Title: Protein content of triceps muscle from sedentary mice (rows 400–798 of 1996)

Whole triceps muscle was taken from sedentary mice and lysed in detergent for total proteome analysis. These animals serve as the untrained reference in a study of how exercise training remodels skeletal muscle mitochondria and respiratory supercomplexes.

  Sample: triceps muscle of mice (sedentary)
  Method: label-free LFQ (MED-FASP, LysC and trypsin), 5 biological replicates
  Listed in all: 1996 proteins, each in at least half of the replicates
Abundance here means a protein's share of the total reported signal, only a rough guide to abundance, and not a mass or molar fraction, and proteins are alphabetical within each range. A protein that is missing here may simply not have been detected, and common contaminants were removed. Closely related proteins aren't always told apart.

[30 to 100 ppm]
  Aars1
  Abhd11
  Acadsb
  Acot13
  Acot2
  Acyp2
  Ahcy
  Aimp2
  Akr7a2
  Aldh1a1
  Aldh7a1
  Ap1b1
  Apeh
  Apoa4
  Apoo
  Aqp1
  Art3
  Asrgl1
  Atl2
  Atp1a1
  Atp1b1
  Atp2a2
  Atp5mk
  Atp5pf
  Bag3
  Bcat2
  Bckdhb
  Bgn
  Bsg
  C1qbp
  Cab39
  Camk2b
  Cap2
  Capn2
  Capn3
  Carnmt1
  Casq2
  Cav1
  Cavin2
  Cavin4
  Cbr1
  Cct2
  Cct3
  Cct4
  Cct5
  Cct7
  Cct8
  Cd36
  Cdh13
  Ces1c
  Cfl1
  Chchd3
  Cisd1
  Cmbl
  Col15a1
  Cops7a
  Coq5
  Coq6
  Cox5b
  Cox7a2
  Cox7c
  Cul5
  Cyb5r1
  Cyb5r3
  Dbi
  Dbt
  Ddb1
  Ddx1
  Ddx39b
  Ddx3x/Ddx3y
  Dhrs7b
  Dnaja2
  Dpysl2
  Dusp23
  Dysf
  Eef1d
  Ehd1
  Eif3a
  Eif4g1
  Ephx2
  Esd
  Farsb
  Fbn1
  Fbp2
  Fhl3
  Fis1
  Fkbp1a
  Fkbp3
  Fth1
  Fundc2
  Fxr1
  Gars1
  Gart
  Gc
  Glrx3
  Glud1
  Gmpr
  Gps1
  Grhpr
  Gsn
  Gstm5
  H1-0
  Hdhd2
  Hibadh
  Hibch
  Hint2
  Hmgb1
  Hmox2
  Hnrnpa1
  Hnrnpa2b1
  Hnrnpk
  Hsd17b8
  Hsp90b1
  Hspa4
  Iars1
  Iars2
  Ighg2b
  Ighg2c
  Ipo5
  Jsrp1
  Klhl31
  Kpna3
  Kpnb1
  Lamb1
  Lap3
  Lmcd1
  Lmnb1
  Lonp1
  Lrrc20
  Lta4h
  Lypla1
  Maob
  Map4
  Mapk12
  Mapk14
  Mavs
  Mbp
  Mccc1
  Mccc2
  Mcpt4
  Mgst3
  Mpc1
  Mpst
  Msn
  Mtatp8
  Mthfd1
  Mtnd1
  Mtnd4
  Mtnd5
  Myh11
  Myh15
  Myoz2
  Nampt
  Nars1
  Naxe
  Ndufa7
  Ndufb3
  Ndufb5
  Ndufb6
  Ndufb7
  Ndufb8
  Ndufc2
  Ndufs4
  Nqo2
  Nrap
  Nsfl1c
  Nutf2
  Oat
  Ogn
  Oxsr1
  Pabpc4
  Pacsin3
  Pcbp1
  Pcca
  Pcmt1
  Pdia3
  Pdk1
  Pdpr
  Pfn1
  Pgls
  Phpt1
  Plin4
  Ppp1ca
  Ppp1cb
  Ppp2ca/Ppp2cb
  Ppp2r2a
  Ppp3ca
  Prep
  Prkaa2
  Prkag1
  Prps1
  Prr33
  Prxl2b
  Psma1
  Psma2
  Psma5
  Psma6
  Psma7
  Psmb2
  Psmb3
  Psmc1
  Psmc2
  Psmc4
  Psmc5
  Psmc6
  Psmd1
  Psmd13
  Psmd3
  Psmd7
  Pura
  Qars1
  Qdpr
  Rab10
  Rab11b
  Rab1a
  Rab2a
  Rac1/Rac3/Rac2
  Rack1
  Rad23b
  Ran
  Rars1
  Rnh1
  Rpl10/Rpl10l
  Rpl10a
  Rpl12
  Rpl13
  Rpl13a
  Rpl14
  Rpl15
  Rpl27
  Rpl31
  Rpl3l
  Rpl7
  Rpl7a
  Rpl8
  Rpl9
  Rplp0
  Rplp1
  Rplp2
  Rpn1
  Rpn2
  Rps14
  Rps15a
  Rps16
  Rps17
  Rps18
  Rps20
  Rps25
  Rps3a
  Rps6
  Rps7
  Rps8
  S100a6
  Sacm1l
  Scrn2
  Scrn3
  Sdhc
  Serbp1
  Serpina3k
  Serpina3m
  Serpinb6
  Serpinh1
  Sgcg
  Slc16a3
  Slc25a20
  Slc27a1
  Snta1
  Sptb
  Sptbn1
  Stim1
  Suclg2
  Surf4
  Synpo
  Tars1
  Tcp1
  Tgm2
  Tigar
  Tkt
  Tmem109
  Tmod1
  Tnni1
  Tpm4
  Tpt1
  Ttr
  Tuba1b
  Tuba8
  Tubb5
  Twf2
  Txn
  Txnrd1
  Usp14
  Usp47
  Usp5
  Vapa
  Vapb
  Vars1
  Vps35
  Vwa8
  Wdr1
  Ywhab

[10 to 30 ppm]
  Abce1
  Acacb
  Acad9
  Acly
  Aco1
  Actr1a
  Actr3
  Ank1
  Aoc3
  Ap2b1
  Apool
  Aprt
  Arl6ip5
  Atad1
  Atp1b2
  Banf1
  Bdh1
  Blmh
  Cfd
  Clip1
  Col5a2
  Cops2
  Dctn2
  Ddost
  Dnajb4
  Dtna
  Ehd4
  Elob
  Epdr1
  Esyt1
  Fga
  Fitm2
  Fn1
  Gnb2
  Gpaa1
  Gpt
  H1-4
  H3-3a
  Hagh
  Hdlbp
  Hnrnpa3
  Hnrnpm
  Hnrnpu
  Hsp90aa1
  Impa1
  Isoc1
  Kera
  Macroh2a1
  Map4
  Me3
  Mpi
  Mri1
  Mt-Cyb
  mt-Nd2
  Myo1c
  Mypn
  Ndufa3
  Ndufb9
  Ndufs6
  Pdcl3
  Pdp1
  Pfn2
  Pgd
  Pitpna
  Ppa1
  Ppp1r7
  Ppp3r1
  Psma3
  Psma4
  Psmb4
  Psmc3
  Psmd11
  Psmd6
  Rab14
  Rdx
  Reep5
  Rhoa/Rhoc
  Rpl17
  Rpl18a
  Rpl19
  Rpl35a
  Rps10
  Rps11
  Rps5
  Smtn
  Suox
  Svil
  Tcof1
  Tf
  Tln1
  Tln2
  Tnnt1
  Tpp2
  Ube2v1
  Ubr4
  Ubxn1
  Uggt1
  Xirp1
  Ybx1